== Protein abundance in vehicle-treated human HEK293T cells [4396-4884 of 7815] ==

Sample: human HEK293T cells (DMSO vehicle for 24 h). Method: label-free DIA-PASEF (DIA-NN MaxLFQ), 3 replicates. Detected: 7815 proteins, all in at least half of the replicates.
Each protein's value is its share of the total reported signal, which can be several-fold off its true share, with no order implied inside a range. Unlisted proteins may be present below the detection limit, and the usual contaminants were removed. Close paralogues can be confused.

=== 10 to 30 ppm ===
symbol	name
ABHD17B	Alpha/beta hydrolase domain-containing protein 17B
ACAD10	Acyl-CoA dehydrogenase family member 10
ACOX3	Peroxisomal acyl-coenzyme A oxidase 3
ACTR3B	Actin-related protein 3B
ADAT3	Probable inactive tRNA-specific adenosine deaminase-like protein 3
AEBP2	Zinc finger protein AEBP2
AFAP1	Actin filament-associated protein 1
AGMAT	Guanidino acid hydrolase, mitochondrial
AKAP9	A-kinase anchor protein 9
ALAD	Delta-aminolevulinic acid dehydratase
ALG9	Alpha-1,2-mannosyltransferase ALG9
ALKBH1	Nucleic acid dioxygenase ALKBH1
ALKBH2	DNA oxidative demethylase ALKBH2
AMZ2	Archaemetzincin-2
ANK2	Ankyrin-2
ANKRD11	Ankyrin repeat domain-containing protein 11
ANKRD52	Serine/threonine-protein phosphatase 6 regulatory ankyrin repeat subunit C
ANLN	Anillin
ANO6	Anoctamin-6
AP1G2	AP-1 complex subunit gamma-like 2
AP1S1	AP-1 complex subunit sigma-1A
AP3M2	AP-3 complex subunit mu-2
APC	Adenomatous polyposis coli protein
APP	Amyloid-beta precursor protein
ARFGEF1	Brefeldin A-inhibited guanine nucleotide-exchange protein 1
ARNT	Aryl hydrocarbon receptor nuclear translocator
ARRB1	Beta-arrestin-1
ARSB	Arylsulfatase B
ASB3	Ankyrin repeat and SOCS box protein 3
ASPM	Abnormal spindle-like microcephaly-associated protein
ASXL2	Putative Polycomb group protein ASXL2
ATG12	Ubiquitin-like protein ATG12
ATG2A	Autophagy-related protein 2 homolog A
ATM	Serine-protein kinase ATM
ATOX1	Copper transport protein ATOX1
ATP5ME	ATP synthase F(0) complex subunit e, mitochondrial
ATP5PD	ATP synthase peripheral stalk subunit d, mitochondrial
ATP9A	Probable phospholipid-transporting ATPase IIA
ATR	Serine/threonine-protein kinase ATR
ATRN	Attractin
BBS2	BBSome complex member BBS2
BBX	HMG box transcription factor BBX
BCAS3	BCAS3 microtubule associated cell migration factor
BCL7A	B-cell CLL/lymphoma 7 protein family member A
BOD1L1	Biorientation of chromosomes in cell division protein 1-like 1
BRCA1	Breast cancer type 1 susceptibility protein
BRD7	Bromodomain-containing protein 7
BUB1B	Mitotic checkpoint serine/threonine-protein kinase BUB1 beta
C15orf39	Uncharacterized protein C15orf39
C1orf226	Uncharacterized protein C1orf226
C5orf22	UPF0489 protein C5orf22
CABIN1	Calcineurin-binding protein cabin-1
CACNA2D1	Voltage-dependent calcium channel subunit alpha-2/delta-1
CAMKK1	Calcium/calmodulin-dependent protein kinase kinase 1
CAMLG	Guided entry of tail-anchored proteins factor CAMLG
CAMSAP2	Calmodulin-regulated spectrin-associated protein 2
CASP9	Caspase-9
CCNY	Cyclin-Y
CCP110	Centriolar coiled-coil protein of 110 kDa
CDC34	Ubiquitin-conjugating enzyme E2 R1
CDCA2	Cell division cycle-associated protein 2
CDK13	Cyclin-dependent kinase 13
CDKN2AIP	CDKN2A-interacting protein
CDS2	Phosphatidate cytidylyltransferase 2
CENPC	Centromere protein C
CENPH	Centromere protein H
CENPM	Centromere protein M
CEP131	Centrosomal protein of 131 kDa
CHD6	Chromodomain-helicase-DNA-binding protein 6
CHD8	Chromodomain-helicase-DNA-binding protein 8
CHML	Rab proteins geranylgeranyltransferase component A 2
CIT	Citron Rho-interacting kinase
CLK2	Dual specificity protein kinase CLK2
CNNM4	Metal transporter CNNM4
COA7	Cytochrome c oxidase assembly factor 7
COLEC12	Collectin-12
COMMD7	COMM domain-containing protein 7
COQ7	NADPH-dependent 3-demethoxyubiquinone 3-hydroxylase, mitochondrial
CORO1A	Coronin-1A
COX5B	Cytochrome c oxidase subunit 5B, mitochondrial
COX7C	Cytochrome c oxidase subunit 7C, mitochondrial
CPEB4	Cytoplasmic polyadenylation element-binding protein 4
CPNE2	Copine-2
CPPED1	Serine/threonine-protein phosphatase CPPED1
CRADD	Death domain-containing protein CRADD
CROCC	Rootletin
CSNK1D	Casein kinase I isoform delta
CTDP1	RNA polymerase II subunit A C-terminal domain phosphatase
CTTNBP2	Cortactin-binding protein 2
CYP2S1	Cytochrome P450 2S1
DAGLB	Diacylglycerol lipase-beta
DCAF11	DDB1- and CUL4-associated factor 11
DCAF5	DDB1- and CUL4-associated factor 5
DCUN1D4	DCN1-like protein 4
DET1	DET1 homolog
DGKE	Diacylglycerol kinase epsilon
DHRS11	Dehydrogenase/reductase SDR family member 11
DHX35	Probable ATP-dependent RNA helicase DHX35
DLG3	Disks large homolog 3
DMAC2L	ATP synthase subunit s, mitochondrial
DMAP1	DNA methyltransferase 1-associated protein 1
DNAJC21	DnaJ homolog subfamily C member 21
DNASE2	Deoxyribonuclease-2-alpha
DNMBP	Dynamin-binding protein
DOCK1	Dedicator of cytokinesis protein 1
DPH7	Diphthine methyltransferase
DROSHA	Ribonuclease 3
DTNBP1	Dysbindin
DUSP12	Dual specificity protein phosphatase 12
DYRK1A	Dual specificity tyrosine-phosphorylation-regulated kinase 1A
EBF3	Transcription factor COE3
EBP	3-beta-hydroxysteroid-Delta(8),Delta(7)-isomerase
ECD	Protein ecdysoneless homolog
EDEM3	ER degradation-enhancing alpha-mannosidase-like protein 3
EEF1AKMT4	EEF1A lysine methyltransferase 4
EFR3A	Protein EFR3 homolog A
EHHADH	Peroxisomal bifunctional enzyme
EHMT1	Histone-lysine N-methyltransferase EHMT1
EIF2AK4	eIF-2-alpha kinase GCN2
EIF4E3	Eukaryotic translation initiation factor 4E type 3
ELOA	Elongin-A
ELOB	Elongin-B
ELP4	Elongator complex protein 4
EMC6	ER membrane protein complex subunit 6
EML3	Echinoderm microtubule-associated protein-like 3
ENOSF1	Mitochondrial enolase superfamily member 1
EOGT	EGF domain-specific O-linked N-acetylglucosamine transferase
EOLA1/EOLA2	Protein EOLA1
EPC2	Enhancer of polycomb homolog 2
EPDR1	Mammalian ependymin-related protein 1
ERAP1	Endoplasmic reticulum aminopeptidase 1
ERG28	Ergosterol biosynthetic protein 28 homolog
ERGIC2	Endoplasmic reticulum-Golgi intermediate compartment protein 2
ESCO1	N-acetyltransferase ESCO1
ESCO2	N-acetyltransferase ESCO2
EXO1	Exonuclease 1
FADS1	Acyl-CoA (8-3)-desaturase
FAM185A	Protein FAM185A
FAM241B	Protein FAM241B
FAM76A	Protein FAM76A
FANCM	Fanconi anemia group M protein
FAR2	Fatty acyl-CoA reductase 2
FBXL12	F-box/LRR-repeat protein 12
FBXO44	F-box only protein 44
FCHO2	F-BAR domain only protein 2
FEM1B	Protein fem-1 homolog B
FNBP1L	Formin-binding protein 1-like
FOXK2	Forkhead box protein K2
FRA10AC1	Protein FRA10AC1
FRYL	Protein furry homolog-like
FSD1	Fibronectin type III and SPRY domain-containing protein 1
FXN	Frataxin, mitochondrial
GABARAP	Gamma-aminobutyric acid receptor-associated protein
GALNS	N-acetylgalactosamine-6-sulfatase
GCC2	GRIP and coiled-coil domain-containing protein 2
GDAP2	Ganglioside-induced differentiation-associated protein 2
GEMIN2	Gem-associated protein 2
GEMIN7	Gem-associated protein 7
GET1	Guided entry of tail-anchored proteins factor 1
GINS1	DNA replication complex GINS protein PSF1
GIT2	ARF GTPase-activating protein GIT2
GLCCI1	Glucocorticoid-induced transcript 1 protein
GLRX2	Glutaredoxin-2, mitochondrial
GOLM1	Golgi membrane protein 1
GPATCH8	G patch domain-containing protein 8
GPC1	Glypican-1
GPN1	GPN-loop GTPase 1
GPSM1	G-protein-signaling modulator 1
GPX4	Phospholipid hydroperoxide glutathione peroxidase GPX4
GSKIP	GSK3B-interacting protein
GTF2A1	Transcription initiation factor IIA subunit 1
GTF2E2	Transcription initiation factor IIE subunit beta
HAUS4	HAUS augmin-like complex subunit 4
HELB	DNA helicase B
HERC4	Probable E3 ubiquitin-protein ligase HERC4
HINT3	Adenosine 5'-monophosphoramidase HINT3
HLA-A	HLA class I histocompatibility antigen, A alpha chain
HPCAL1	Hippocalcin-like protein 1
HSF1	Heat shock factor protein 1
HYCC1	Hyccin
IKBKB	Inhibitor of nuclear factor kappa-B kinase subunit beta
INO80	Chromatin-remodeling ATPase INO80
INPP4A	Inositol polyphosphate-4-phosphatase type I A
INPPL1	Phosphatidylinositol 3,4,5-trisphosphate 5-phosphatase 2
INTS6L	Integrator complex subunit 6-like
IP6K1	Inositol hexakisphosphate kinase 1
IQCB1	IQ calmodulin-binding motif-containing protein 1
IQGAP3	Ras GTPase-activating-like protein IQGAP3
IQSEC1	IQ motif and SEC7 domain-containing protein 1
IREB2	Iron-responsive element-binding protein 2
ISL2	Insulin gene enhancer protein ISL-2
ITGA1	Integrin alpha-1
ITSN2	Intersectin-2
KAT14	Cysteine-rich protein 2-binding protein
KAT6A	Histone acetyltransferase KAT6A
KCTD1	BTB/POZ domain-containing protein KCTD1
KCTD3	BTB/POZ domain-containing protein KCTD3
KCTD5	BTB/POZ domain-containing protein KCTD5
KDM2B	Lysine-specific demethylase 2B
KDM5C	Lysine-specific demethylase 5C
KIAA0319L	Dyslexia-associated protein KIAA0319-like protein
KIAA1671	Uncharacterized protein KIAA1671
KIF16B	Kinesin-like protein KIF16B
KIF1C	Kinesin-like protein KIF1C
KIF7	Kinesin-like protein KIF7
KLHL7	Kelch-like protein 7
KMT5C	Histone-lysine N-methyltransferase KMT5C
L3HYPDH	Trans-3-hydroxy-L-proline dehydratase
L3MBTL3	Lethal(3)malignant brain tumor-like protein 3
LAMTOR4	Ragulator complex protein LAMTOR4
LARP1B	La-related protein 1B
LATS1	Serine/threonine-protein kinase LATS1
LCMT2	tRNA wybutosine-synthesizing protein 4
LDB1	LIM domain-binding protein 1
LDLR	Low-density lipoprotein receptor
LENG9	Leukocyte receptor cluster member 9
LHPP	Phospholysine phosphohistidine inorganic pyrophosphate phosphatase
LIMD1	LIM domain-containing protein 1
LIN7A	Protein lin-7 homolog A
LIPT2	Octanoyl-[acyl-carrier-protein]:protein N-octanoyltransferase LIPT2, mitochondrial
LMF2	Lipase maturation factor 2
LONP2	Lon protease homolog 2, peroxisomal
LPCAT2	Lysophosphatidylcholine acyltransferase 2
LRRC20	Leucine-rich repeat-containing protein 20
LRRC8C	Volume-regulated anion channel subunit LRRC8C
LRRC8E	Volume-regulated anion channel subunit LRRC8E
LSM1	U6 snRNA-associated Sm-like protein LSm1
LSM11	U7 snRNA-associated Sm-like protein LSm11
LSM3	U6 snRNA-associated Sm-like protein LSm3
LSM6	U6 snRNA-associated Sm-like protein LSm6
LSR	Lipolysis-stimulated lipoprotein receptor
LUZP1	Leucine zipper protein 1
MACO1	Macoilin
MAN1A1	Mannosyl-oligosaccharide 1,2-alpha-mannosidase IA
MAN1B1	Endoplasmic reticulum mannosyl-oligosaccharide 1,2-alpha-mannosidase
MAN2B1	Lysosomal alpha-mannosidase
MAP3K4	Mitogen-activated protein kinase kinase kinase 4
MAP4K5	Mitogen-activated protein kinase kinase kinase kinase 5
MAP7D1	MAP7 domain-containing protein 1
MAPKAPK3	MAP kinase-activated protein kinase 3
MAU2	MAU2 chromatid cohesion factor homolog
MBIP	MAP3K12-binding inhibitory protein 1
MBLAC1	Metallo-beta-lactamase domain-containing protein 1
MCRS1	Microspherule protein 1
MCUR1	Mitochondrial calcium uniporter regulator 1
MED12	Mediator of RNA polymerase II transcription subunit 12
METTL17	Ribosome assembly protein METTL17, mitochondrial
METTL26	Methyltransferase-like 26
METTL2B	tRNA N(3)-cytidine methyltransferase METTL2B
MKLN1	Muskelin
MKNK1	MAP kinase-interacting serine/threonine-protein kinase 1
MLF2	Myeloid leukemia factor 2
MMS22L	Protein MMS22-like
MON1B	Vacuolar fusion protein MON1 homolog B
MRPL17	Large ribosomal subunit protein bL17m
MRPL18	Large ribosomal subunit protein uL18m
MRPS24	Small ribosomal subunit protein uS3m
MTFMT	Methionyl-tRNA formyltransferase, mitochondrial
MTFR1	Mitochondrial fission regulator 1
MTHFR	Methylenetetrahydrofolate reductase (NADPH)
MTHFSD	Methenyltetrahydrofolate synthase domain-containing protein
MTMR3	Phosphatidylinositol-3,5-bisphosphate 3-phosphatase MTMR3
MTMR6	Phosphatidylinositol-3,5-bisphosphate 3-phosphatase MTMR6
MTNAP1	Mitochondrial nucleoid-associated protein 1
MYO9A	Unconventional myosin-IXa
MYO9B	Unconventional myosin-IXb
N4BP2	NEDD4-binding protein 2
NAA80	N-alpha-acetyltransferase 80
NAB1	NGFI-A-binding protein 1
NARF	Nuclear prelamin A recognition factor
NAV1	Neuron navigator 1
NCR3LG1	Natural cytotoxicity triggering receptor 3 ligand 1
NDUFA8	NADH dehydrogenase [ubiquinone] 1 alpha subcomplex subunit 8
NECAP2	Adaptin ear-binding coat-associated protein 2
NECTIN3	Nectin-3
NEDD1	Protein NEDD1
NEFL	Neurofilament light polypeptide
NEK6	Serine/threonine-protein kinase Nek6
NEURL4	Neuralized-like protein 4
NFRKB	Nuclear factor related to kappa-B-binding protein
NFX1	Transcriptional repressor NF-X1
NHERF1	Na(+)/H(+) exchange regulatory cofactor NHE-RF1
NKTR	NK-tumor recognition protein
NOS1AP	Carboxyl-terminal PDZ ligand of neuronal nitric oxide synthase protein
NR2C2AP	Nuclear receptor 2C2-associated protein
NR3C1	Glucocorticoid receptor
NRP1	Neuropilin-1
NUMBL	Numb-like protein
OGFOD3	2-oxoglutarate and iron-dependent oxygenase domain-containing protein 3
ORC6	Origin recognition complex subunit 6
OSBPL6	Oxysterol-binding protein-related protein 6
OTUD7B	OTU domain-containing protein 7B
OXNAD1	Oxidoreductase NAD-binding domain-containing protein 1
P3H3	Prolyl 3-hydroxylase 3
PAAT	ATPase PAAT
PACC1	Proton-activated chloride channel
PAM16	Mitochondrial import inner membrane translocase subunit TIM16
PAN2	PAN2-PAN3 deadenylation complex catalytic subunit PAN2
PAN3	PAN2-PAN3 deadenylation complex subunit PAN3
PAPOLG	Poly(A) polymerase gamma
PASK	PAS domain-containing serine/threonine-protein kinase
PAXIP1	PAX-interacting protein 1
PDAP1	28 kDa heat- and acid-stable phosphoprotein
PDCD2	Programmed cell death protein 2
PDCL	Phosducin-like protein
PEX1	Peroxisomal ATPase PEX1
PEX19	Peroxisomal biogenesis factor 19
PEX3	Peroxisomal biogenesis factor 3
PEX6	Peroxisomal ATPase PEX6
PGAP4	GPI-N-acetylgalactosamine transferase PGAP4
PHACTR4	Phosphatase and actin regulator 4
PHF23	PHD finger protein 23
PHLDB2	Pleckstrin homology-like domain family B member 2
PIAS2	E3 SUMO-protein ligase PIAS2
PIGH	Phosphatidylinositol N-acetylglucosaminyltransferase subunit H
PIGU	GPI-anchor transamidase component PIGU
PIK3R1	Phosphatidylinositol 3-kinase regulatory subunit alpha
PIK3R2	Phosphatidylinositol 3-kinase regulatory subunit beta
PIP4K2B	Phosphatidylinositol 5-phosphate 4-kinase type-2 beta
PKMYT1	Membrane-associated tyrosine- and threonine-specific cdc2-inhibitory kinase
PKP2	Plakophilin-2
PLA2G15	Lysosomal phospholipase A and acyltransferase
PLCH1	1-phosphatidylinositol 4,5-bisphosphate phosphodiesterase eta-1
PLEKHG3	Pleckstrin homology domain-containing family G member 3
PML	Protein PML
PNISR	Arginine/serine-rich protein PNISR
PNPLA4	Patatin-like phospholipase domain-containing protein 4
POLG2	DNA polymerase subunit gamma-2
POLR3C	DNA-directed RNA polymerase III subunit RPC3
POMK	Protein O-mannose kinase
PPP4R3B	Serine/threonine-protein phosphatase 4 regulatory subunit 3B
PRDM2	PR domain zinc finger protein 2
PRKACB	cAMP-dependent protein kinase catalytic subunit beta
PRKCH	Protein kinase C eta type
PRR12	Proline-rich protein 12
PRRC2B	Protein PRRC2B
PTDSS1	Phosphatidylserine synthase 1
PTPDC1	Protein tyrosine phosphatase domain-containing protein 1
PTPRU	Receptor-type tyrosine-protein phosphatase U
PUS3	tRNA pseudouridine(38/39) synthase
RAB12	Ras-related protein Rab-12
RAB29	Ras-related protein Rab-7L1
RAB33B	Ras-related protein Rab-33B
RABEP2	Rab GTPase-binding effector protein 2
RABGAP1L	Rab GTPase-activating protein 1-like
RAD51C	DNA repair protein RAD51 homolog 3
RAD54L	DNA repair and recombination protein RAD54-like
RALBP1	RalA-binding protein 1
RALGAPA1	Ral GTPase-activating protein subunit alpha-1
RALGAPB	Ral GTPase-activating protein subunit beta
RAPH1	Ras-associated and pleckstrin homology domains-containing protein 1
RASAL2	Ras GTPase-activating protein nGAP
RCCD1	RCC1 domain-containing protein 1
RCOR3	REST corepressor 3
RFX5	DNA-binding protein RFX5
RGPD8	RANBP2-like and GRIP domain-containing protein 8
RICTOR	Rapamycin-insensitive companion of mTOR
RNASEH1	Ribonuclease H1
RNF25	E3 ubiquitin-protein ligase RNF25
RPL35	Large ribosomal subunit protein uL29
RPL36A/RPL36AL	Large ribosomal subunit protein eL42
RPS26/RPS26P11	Small ribosomal subunit protein eS26
RPUSD2	Pseudouridylate synthase RPUSD2
RTEL1	Regulator of telomere elongation helicase 1
RUFY2	RUN and FYVE domain-containing protein 2
SALL2	Sal-like protein 2
SAMD1	Sterile alpha motif domain-containing protein 1
SAP130	Histone deacetylase complex subunit SAP130
SATB1	DNA-binding protein SATB1
SCAF1	Splicing factor, arginine/serine-rich 19
SCARF2	Scavenger receptor class F member 2
SCD5	Stearoyl-CoA desaturase 5
SEC22A	Vesicle-trafficking protein SEC22a
SEC62	Translocation protein SEC62
SEPTIN10	Septin-10
SETD2	Histone-lysine N-methyltransferase SETD2
SGK3	Serine/threonine-protein kinase Sgk3
SGPP1	Sphingosine-1-phosphate phosphatase 1
SH2B1	SH2B adapter protein 1
SH3BGRL	Adapter SH3BGRL
SH3BP4	SH3 domain-binding protein 4
SINHCAF	SIN3-HDAC complex-associated factor
SLC25A16	Solute carrier family 25 member 16
SLC25A28	Mitoferrin-2
SLC26A6	Solute carrier family 26 member 6
SLC35E1	Solute carrier family 35 member E1
SLC38A1	Sodium-coupled neutral amino acid symporter 1
SLC7A3	Cationic amino acid transporter 3
SLF2	SMC5-SMC6 complex localization factor protein 2
SMG7	Nonsense-mediated mRNA decay factor SMG7
SNX14	Sorting nexin-14
SNX7	Sorting nexin-7
SORT1	Sortilin
SPG7	Mitochondrial inner membrane m-AAA protease component paraplegin
SPHK2	Sphingosine kinase 2
SPIN1	Spindlin-1
SPOP	Speckle-type POZ protein
SRP19	Signal recognition particle 19 kDa protein
STK24	Serine/threonine-protein kinase 24
STK38	Serine/threonine-protein kinase 38
STK38L	Serine/threonine-protein kinase 38-like
STX3	Syntaxin-3
SUV39H2	Histone-lysine N-methyltransferase SUV39H2
TACC3	Transforming acidic coiled-coil-containing protein 3
TAF1A	TATA box-binding protein-associated factor RNA polymerase I subunit A
TAF3	Transcription initiation factor TFIID subunit 3
TAF6	Transcription initiation factor TFIID subunit 6
TAF6L	TAF6-like RNA polymerase II p300/CBP-associated factor-associated factor 65 kDa subunit 6L
TARBP2	RISC-loading complex subunit TARBP2
TBPL1	TATA box-binding protein-like 1
TCF25	Ribosome quality control complex subunit TCF25
TCP11L1	T-complex protein 11-like protein 1
TDP2	Tyrosyl-DNA phosphodiesterase 2
TDRKH	Tudor and KH domain-containing protein
TENT4B	Terminal nucleotidyltransferase 4B
TFAM	Transcription factor A, mitochondrial
TGFBR1	TGF-beta receptor type-1
THG1L	Probable tRNA(His) guanylyltransferase
TLE4	Transducin-like enhancer protein 4
TM9SF1	Transmembrane 9 superfamily member 1
TMEM160	Transmembrane protein 160
TMEM168	Transmembrane protein 168
TMEM245	Transmembrane protein 245
TMEM87A	Transmembrane protein 87A
TNRC6B	Trinucleotide repeat-containing gene 6B protein
TOM1L1	TOM1-like protein 1
TOMM40L	Mitochondrial import receptor subunit TOM40B
TOP3B	DNA topoisomerase 3-beta-1
TOR1AIP2	Torsin-1A-interacting protein 2
TRADD	Tumor necrosis factor receptor type 1-associated DEATH domain protein
TRAF6	TNF receptor-associated factor 6
TRAPPC12	Trafficking protein particle complex subunit 12
TRIP11	Thyroid receptor-interacting protein 11
TRIT1	tRNA dimethylallyltransferase
TRNAU1AP	tRNA selenocysteine 1-associated protein 1
TSEN2	tRNA-splicing endonuclease subunit Sen2
TSSC4	U5 small nuclear ribonucleoprotein TSSC4
TTC12	Tetratricopeptide repeat protein 12
TTL	Tubulin--tyrosine ligase
TUBB4A	Tubulin beta-4A chain
TUBE1	Tubulin epsilon chain
TUT7	Terminal uridylyltransferase 7
TXLNA	Alpha-taxilin
TYW3	tRNA wybutosine-synthesizing protein 3 homolog
UBE3B	Ubiquitin-protein ligase E3B
UBE3D	E3 ubiquitin-protein ligase E3D
UBIAD1	UbiA prenyltransferase domain-containing protein 1
UBN1	Ubinuclein-1
UBN2	Ubinuclein-2
UBR2	E3 ubiquitin-protein ligase UBR2
URGCP	Up-regulator of cell proliferation
USP13	Ubiquitin carboxyl-terminal hydrolase 13
UST	Uronyl 2-sulfotransferase
VLDLR	Very low-density lipoprotein receptor
VPS18	Vacuolar protein sorting-associated protein 18 homolog
VPS26C	Vacuolar protein sorting-associated protein 26C
VPS37A	Vacuolar protein sorting-associated protein 37A
VPS50	Syndetin
VPS8	Vacuolar protein sorting-associated protein 8 homolog
WDFY3	WD repeat and FYVE domain-containing protein 3
WDR24	GATOR2 complex protein WDR24
WDR35	WD repeat-containing protein 35
WDSUB1	WD repeat, SAM and U-box domain-containing protein 1
WFS1	Wolframin
YIF1A	Protein YIF1A
YJU2	Splicing factor YJU2
YOD1	Ubiquitin thioesterase OTU1
ZBTB9	Zinc finger and BTB domain-containing protein 9
ZC3H7A	Zinc finger CCCH domain-containing protein 7A
ZCCHC4	rRNA N(6)-adenosine-methyltransferase ZCCHC4
ZDHHC13	Palmitoyltransferase ZDHHC13
ZFAND1	AN1-type zinc finger protein 1
ZFHX4	Zinc finger homeobox protein 4
ZFTRAF1	Zinc finger TRAF-type-containing protein 1
ZFYVE1	Zinc finger FYVE domain-containing protein 1
ZKSCAN1	Zinc finger protein with KRAB and SCAN domains 1
ZMYM2	Zinc finger MYM-type protein 2
ZNF121	Zinc finger protein 121
ZNF318	Zinc finger protein 318
ZNF362	Zinc finger protein 362
ZNF460	Zinc finger protein 460
ZNF48	Zinc finger protein 48
ZNF668	Zinc finger protein 668
ZNF740	Zinc finger protein 740
ZRSR2P1/ZRSR2	U2 small nuclear ribonucleoprotein auxiliary factor 35 kDa subunit-related protein 1
ZSCAN12	Zinc finger and SCAN domain-containing protein 12
ZWINT	Outer kinetochore KNL1 complex subunit ZWINT
ZYG11B	Protein zyg-11 homolog B
ZYX	Zyxin